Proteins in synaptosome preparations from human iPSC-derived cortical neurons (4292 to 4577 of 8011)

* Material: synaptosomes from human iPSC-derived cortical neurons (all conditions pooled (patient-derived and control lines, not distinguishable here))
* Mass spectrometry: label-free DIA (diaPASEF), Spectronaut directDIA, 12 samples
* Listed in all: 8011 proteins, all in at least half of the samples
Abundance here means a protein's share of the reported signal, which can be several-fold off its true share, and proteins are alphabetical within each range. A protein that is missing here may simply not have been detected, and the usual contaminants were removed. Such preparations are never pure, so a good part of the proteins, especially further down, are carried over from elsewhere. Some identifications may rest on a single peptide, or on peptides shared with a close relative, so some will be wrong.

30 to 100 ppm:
* AAAS (Aladin)
* ABCB10 (ATP-binding cassette sub-family B member 10, mitochondrial)
* ABHD6 (Monoacylglycerol lipase ABHD6)
* ACAP3 (Arf-GAP with coiled-coil, ANK repeat and PH domain-containing protein 3)
* ADA (Adenosine deaminase)
* ADI1 (Acireductone dioxygenase)
* AIF1L (Allograft inflammatory factor 1-like)
* ALG1 (Chitobiosyldiphosphodolichol beta-mannosyltransferase)
* ALG12 (Dol-P-Man:Man(7)GlcNAc(2)-PP-Dol alpha-1,6-mannosyltransferase)
* ANKRD54 (Ankyrin repeat domain-containing protein 54)
* ANXA4 (Annexin A4)
* AP3S2 (AP-3 complex subunit sigma-2)
* APLP2 (Amyloid beta precursor like protein 2)
* APOL2 (Apolipoprotein L2)
* ARHGEF40 (Rho guanine nucleotide exchange factor 40)
* ARL6 (ADP-ribosylation factor-like protein 6)
* ARMC10 (Armadillo repeat-containing protein 10)
* ARX (Homeobox protein ARX)
* ASH2L (Set1/Ash2 histone methyltransferase complex subunit ASH2)
* ATE1 (Arginyl-tRNA--protein transferase 1)
* ATG9A (Autophagy-related protein 9A)
* BABAM1 (BRISC and BRCA1-A complex member 1)
* BCAP29 (B-cell receptor-associated protein 29)
* BCL9L (B-cell CLL/lymphoma 9-like protein)
* BIRC2 (Baculoviral IAP repeat-containing protein 2)
* BLOC1S5 (Biogenesis of lysosome-related organelles complex 1 subunit 5)
* BLOC1S6 (Biogenesis of lysosome-related organelles complex 1 subunit 6)
* BRAF (Serine/threonine-protein kinase B-raf)
* BRD2 (Bromodomain-containing protein 2)
* CACNB3 (Voltage-dependent L-type calcium channel subunit beta-3)
* CADM3 (Cell adhesion molecule 3)
* CAND2 (Cullin-associated NEDD8-dissociated protein 2)
* CASTOR2 (Cytosolic arginine sensor for mTORC1 subunit 2)
* CBARP (Voltage-dependent calcium channel beta subunit-associated regulatory protein)
* CBLB (E3 ubiquitin-protein ligase CBL-B)
* CBLL1 (E3 ubiquitin-protein ligase Hakai)
* CCDC137 (Coiled-coil domain-containing protein 137)
* CCP110 (Centriolar coiled-coil protein of 110 kDa)
* CCS (Copper chaperone for superoxide dismutase)
* CDC16 (Cell division cycle protein 16 homolog)
* CDC42SE1 (CDC42 small effector protein 1)
* CDK19 (Cyclin-dependent kinase 19)
* CELF5 (CUGBP Elav-like family member 5)
* CELF6 (CUGBP Elav-like family member 6)
* CFAP298 (Cilia- and flagella-associated protein 298)
* CFAP36 (Cilia- and flagella-associated protein 36)
* CHML (Rab proteins geranylgeranyltransferase component A 2)
* CHUK (Inhibitor of nuclear factor kappa-B kinase subunit alpha)
* CIAO1 (Probable cytosolic iron-sulfur protein assembly protein CIAO1)
* CLYBL (Citramalyl-CoA lyase, mitochondrial)
* CNTNAP1 (Contactin-associated protein 1)
* COL1A2 (Collagen alpha-2(I) chain)
* COL22A1 (Collagen alpha-1(XXII) chain)
* COMMD1 (COMM domain-containing protein 1)
* COMMD5 (COMM domain-containing protein 5)
* CPSF1 (Cleavage and polyadenylation specificity factor subunit 1)
* CPVL (Probable serine carboxypeptidase CPVL)
* CRBN (Protein cereblon)
* CREBBP (CREB-binding protein)
* CST3 (Cystatin-C)
* CSTF2T (Cleavage stimulation factor subunit 2 tau variant)
* CTH (Cystathionine gamma-lyase)
* CTNNBL1 (Beta-catenin-like protein 1)
* CYB5A (Cytochrome b5)
* CYTH2 (Cytohesin-2)
* D2HGDH (D-2-hydroxyglutarate dehydrogenase, mitochondrial)
* DCPS (m7GpppX diphosphatase)
* DCTN5 (Dynactin subunit 5)
* DFFA (DNA fragmentation factor subunit alpha)
* DNAJC9 (DnaJ homolog subfamily C member 9)
* DOCK4 (Dedicator of cytokinesis protein 4)
* DYRK1B (Dual specificity tyrosine-phosphorylation-regulated kinase 1B)
* EIF1B (Eukaryotic translation initiation factor 1b)
* ELMO1 (Engulfment and cell motility protein 1)
* EMC10 (ER membrane protein complex subunit 10)
* ENPP4 (Bis(5'-adenosyl)-triphosphatase ENPP4)
* EXT2 (Exostosin-2)
* EXTL3 (Exostosin-like 3)
* FAAH (Fatty-acid amide hydrolase 1)
* FAM118B (Protein FAM118B)
* FAM20B (Glycosaminoglycan xylosylkinase)
* FAM234A (Protein FAM234A)
* FBLN1 (Fibulin-1)
* FER (Tyrosine-protein kinase Fer)
* FEZ2 (Fasciculation and elongation protein zeta-2)
* FGD6 (FYVE, RhoGEF and PH domain-containing protein 6)
* FOXG1 (Forkhead box protein G1)
* FOXJ2 (Forkhead box protein J2)
* FOXRED1 (FAD-dependent oxidoreductase domain-containing protein 1)
* FRRS1L (DOMON domain-containing protein FRRS1L)
* GABBR1 (Gamma-aminobutyric acid type B receptor subunit 1)
* GATB (Glutamyl-tRNA(Gln) amidotransferase subunit B, mitochondrial)
* GDPGP1 (GDP-D-glucose phosphorylase 1)
* GFOD2 (Glucose-fructose oxidoreductase domain-containing protein 2)
* GGPS1 (Geranylgeranyl pyrophosphate synthase)
* GLB1L (Beta-galactosidase-1-like protein)
* GSE1 (Genetic suppressor element 1)
* GTF2E2 (Transcription initiation factor IIE subunit beta)
* GTF3C5 (General transcription factor 3C polypeptide 5)
* GUCY1A2 (Guanylate cyclase soluble subunit alpha-2)
* HDDC3 (Guanosine-3',5'-bis(diphosphate) 3'-pyrophosphohydrolase MESH1)
* HECA (Headcase protein homolog)
* HID1 (Protein HID1)
* HLCS (Biotin--protein ligase)
* HSF1 (Heat shock factor protein 1)
* HYCC2 (Hyccin 2)
* ID4 (DNA-binding protein inhibitor ID-4)
* IFT81 (Intraflagellar transport protein 81 homolog)
* IGF1R (Insulin-like growth factor 1 receptor)
* IMPDH1 (Inosine-5'-monophosphate dehydrogenase 1)
* IPO11 (Importin-11)
* JADE1 (Protein Jade-1)
* JAM3 (Junctional adhesion molecule C)
* JMJD7 (Bifunctional peptidase and (3S)-lysyl hydroxylase JMJD7)
* JPT1 (Jupiter microtubule associated homolog 1)
* KAT8 (Histone acetyltransferase KAT8)
* KDM4B (Lysine-specific demethylase 4B)
* KIAA0513 (Uncharacterized protein KIAA0513)
* KPNA5 (Importin subunit alpha-6)
* KSR1 (Kinase suppressor of Ras 1)
* L2HGDH (L-2-hydroxyglutarate dehydrogenase, mitochondrial)
* LIMS1 (LIM and senescent cell antigen-like-containing domain protein 1)
* LMO1 (Rhombotin-1)
* LMO4 (LIM domain transcription factor LMO4)
* LMTK2 (Serine/threonine-protein kinase LMTK2)
* LONRF2 (LON peptidase N-terminal domain and RING finger protein 2)
* LPP (Lipoma-preferred partner)
* LRFN1 (Leucine-rich repeat and fibronectin type III domain-containing protein 1)
* MAP4K5 (Mitogen-activated protein kinase kinase kinase kinase 5)
* MAPK9 (Mitogen-activated protein kinase 9)
* MCC (Colorectal mutant cancer protein)
* MCM4 (DNA replication licensing factor MCM4)
* MECP2 (Methyl-CpG-binding protein 2)
* MED1 (Mediator of RNA polymerase II transcription subunit 1)
* MED11 (Mediator of RNA polymerase II transcription subunit 11)
* MEX3D (RNA-binding protein MEX3D)
* MMS19 (MMS19 nucleotide excision repair protein homolog)
* MON2 (Protein MON2 homolog)
* MPLKIP (M-phase-specific PLK1-interacting protein)
* MPRIP (Myosin phosphatase Rho-interacting protein)
* MPV17L2 (Mpv17-like protein 2)
* MRE11 (Double-strand break repair protein MRE11)
* MRPL20 (Large ribosomal subunit protein bL20m)
* MRPL28 (Large ribosomal subunit protein bL28m)
* MRPL3 (Large ribosomal subunit protein uL3m)
* MRPS33 (Small ribosomal subunit protein mS33)
* MTFP1 (Mitochondrial fission process protein 1)
* MTMR6 (Phosphatidylinositol-3,5-bisphosphate 3-phosphatase MTMR6)
* NASP (Nuclear autoantigenic sperm protein)
* NAT14 (Probable N-acetyltransferase 14)
* NCALD (Neurocalcin-delta)
* NECTIN2 (Nectin-2)
* NEDD1 (Protein NEDD1)
* NELL2 (Protein kinase C-binding protein NELL2)
* NEU3 (Sialidase-3)
* NGEF (Ephexin-1)
* NHERF2 (Na(+)/H(+) exchange regulatory cofactor NHE-RF2)
* NHSL2 (NHS-like protein 2)
* NLGN1 (Neuroligin-1)
* NME6 (Nucleoside diphosphate kinase 6)
* NME7 (Nucleoside diphosphate kinase homolog 7)
* NPC1 (NPC intracellular cholesterol transporter 1)
* NRBP2 (Nuclear receptor-binding protein 2)
* NUP50 (Nuclear pore complex protein Nup50)
* OGDHL (2-oxoglutarate dehydrogenase-like, mitochondrial)
* ORMDL2 (ORM1-like protein 2)
* PAH (Phenylalanine-4-hydroxylase)
* PARS2 (Probable proline--tRNA ligase, mitochondrial)
* PCSK1N (ProSAAS)
* PDE1C (Dual specificity calcium/calmodulin-dependent 3',5'-cyclic nucleotide phosphodiesterase 1C)
* PDE4DIP (Myomegalin)
* PEX16 (Peroxisomal membrane protein PEX16)
* PHLDA1 (Pleckstrin homology-like domain family A member 1)
* PICK1 (PRKCA-binding protein)
* PIPOX (Peroxisomal sarcosine oxidase)
* PISD (Phosphatidylserine decarboxylase proenzyme, mitochondrial)
* PJA2 (E3 ubiquitin-protein ligase Praja-2)
* PLEKHF2 (Pleckstrin homology domain-containing family F member 2)
* PLOD1 (Procollagen-lysine,2-oxoglutarate 5-dioxygenase 1)
* PNKD (Probable thioesterase PNKD)
* PPP1R2 (Protein phosphatase inhibitor 2)
* PPP2R5A (Serine/threonine-protein phosphatase 2A 56 kDa regulatory subunit alpha isoform)
* PPP4R1 (Serine/threonine-protein phosphatase 4 regulatory subunit 1)
* PRKCE (Protein kinase C epsilon type)
* PRMT2 (Protein arginine N-methyltransferase 2)
* PRR7 (Proline-rich protein 7)
* PRTFDC1 (Phosphoribosyltransferase domain-containing protein 1)
* PTDSS2 (Phosphatidylserine synthase 2)
* PTPN2 (Tyrosine-protein phosphatase non-receptor type 2)
* PTTG1IP (Pituitary tumor-transforming gene 1 protein-interacting protein)
* PXK (PX domain-containing protein kinase-like protein)
* PXMP2 (Peroxisomal membrane protein 2)
* PXYLP1 (2-phosphoxylose phosphatase 1)
* RAB39A (Ras-related protein Rab-39A)
* RAD23A (UV excision repair protein RAD23 homolog A)
* RALGAPA1 (Ral GTPase-activating protein subunit alpha-1)
* RAPGEF1 (Rap guanine nucleotide exchange factor 1)
* RARS2 (Probable arginine--tRNA ligase, mitochondrial)
* RBBP7 (Histone-binding protein RBBP7)
* RBM6 (RNA-binding protein 6)
* RBMX2 (RNA-binding motif protein, X-linked 2)
* RBPJ (Recombining binding protein suppressor of hairless)
* RGL2 (Ral guanine nucleotide dissociation stimulator-like 2)
* RIMS1 (Regulating synaptic membrane exocytosis protein 1)
* RIPK1 (Receptor-interacting serine/threonine-protein kinase 1)
* RPS6KA1 (Ribosomal protein S6 kinase alpha-1)
* RPS6KA3 (Ribosomal protein S6 kinase alpha-3)
* RRM2 (Ribonucleoside-diphosphate reductase subunit M2)
* RRP1 (Ribosomal RNA processing protein 1 homolog A)
* S100A10 (Protein S100-A10)
* SCAF1 (Splicing factor, arginine/serine-rich 19)
* SCAF8 (SR-related and CTD-associated factor 8)
* SDC3 (Syndecan-3)
* SEC24D (Protein transport protein Sec24D)
* SERPINE2 (Glia-derived nexin)
* SETD3 (Actin-histidine N-methyltransferase)
* SFXN5 (Sideroflexin-5)
* SIK3 (Serine/threonine-protein kinase SIK3)
* SLC22A23 (Solute carrier family 22 member 23)
* SLC24A2 (Sodium/potassium/calcium exchanger 2)
* SLC27A1 (Long-chain fatty acid transport protein 1)
* SLMAP (Sarcolemmal membrane-associated protein)
* SMARCA5 (SWI/SNF-related matrix-associated actin-dependent regulator of chromatin subfamily A member 5)
* SMARCB1 (SWI/SNF-related matrix-associated actin-dependent regulator of chromatin subfamily B member 1)
* SMARCD1 (SWI/SNF-related matrix-associated actin-dependent regulator of chromatin subfamily D member 1)
* SMC4 (Structural maintenance of chromosomes protein 4)
* SMG7 (Nonsense-mediated mRNA decay factor SMG7)
* SP100 (Nuclear autoantigen Sp-100)
* SPRY1 (Protein sprouty homolog 1)
* SPRYD7 (SPRY domain-containing protein 7)
* SRPRA (Signal recognition particle receptor subunit alpha)
* SSTR2 (Somatostatin receptor type 2)
* ST7 (Suppressor of tumorigenicity 7 protein)
* SUGP1 (SURP and G-patch domain-containing protein 1)
* SUN2 (SUN domain-containing protein 2)
* SYT11 (Synaptotagmin-11)
* TATDN1 (Deoxyribonuclease TATDN1)
* TBC1D10B (TBC1 domain family member 10B)
* TBC1D5 (TBC1 domain family member 5)
* TGFB1I1 (Transforming growth factor beta-1-induced transcript 1 protein)
* THEM6 (Protein THEM6)
* TMEFF1 (Tomoregulin-1)
* TMEM106B (Transmembrane protein 106B)
* TMEM120A (Transmembrane protein 120A)
* TMEM126B (Complex I assembly factor TMEM126B, mitochondrial)
* TMEM178B (Transmembrane protein 178B)
* TMEM179B (Transmembrane protein 179B)
* TMEM260 (Protein O-mannosyl-transferase TMEM260)
* TMEM263 (Transmembrane protein 263)
* TOR1B (Torsin-1B)
* TPM1 (Tropomyosin alpha-1 chain)
* TRIM21 (E3 ubiquitin-protein ligase TRIM21)
* TRIM24 (Transcription intermediary factor 1-alpha)
* TRIM67 (Tripartite motif-containing protein 67)
* TRMT1 (tRNA (guanine(26)-N(2))-dimethyltransferase)
* TRUB1 (Pseudouridylate synthase TRUB1)
* TSC1 (Hamartin)
* TSPAN7 (Tetraspanin-7)
* TTC28 (Tetratricopeptide repeat protein 28)
* TTC9B (Tetratricopeptide repeat protein 9B)
* TTL (Tubulin--tyrosine ligase)
* TUSC2 (Tumor suppressor candidate 2)
* TXNIP (Thioredoxin-interacting protein)
* TYMS (Thymidylate synthase)
* UBL5 (Ubiquitin-like protein 5)
* UBR1 (E3 ubiquitin-protein ligase UBR1)
* UNC119B (Protein unc-119 homolog B)
* UNC45A (Protein unc-45 homolog A)
* USP12 (Ubiquitin carboxyl-terminal hydrolase 12)
* USP22 (Ubiquitin carboxyl-terminal hydrolase 22)
* USP24 (Ubiquitin carboxyl-terminal hydrolase 24)
* UTP20 (Small subunit processome component 20 homolog)
* UTRN (Utrophin)
* VPS33B (Vacuolar protein sorting-associated protein 33B)
* WDR36 (WD repeat-containing protein 36)
* WDR6 (tRNA (34-2'-O)-methyltransferase regulator WDR6)
* XPR1 (Solute carrier family 53 member 1)
* YIF1B (Protein YIF1B)
* YRDC (Threonylcarbamoyl-AMP synthase)
* ZDHHC5 (Palmitoyltransferase ZDHHC5)
* ZMPSTE24 (CAAX prenyl protease 1 homolog)
* ZNF512 (Zinc finger protein 512)
* ZNF598 (E3 ubiquitin-protein ligase ZNF598)
* ZNF609 (Zinc finger protein 609)
* ZYG11B (Protein zyg-11 homolog B)
* ZZEF1 (Zinc finger ZZ-type and EF-hand domain-containing protein 1)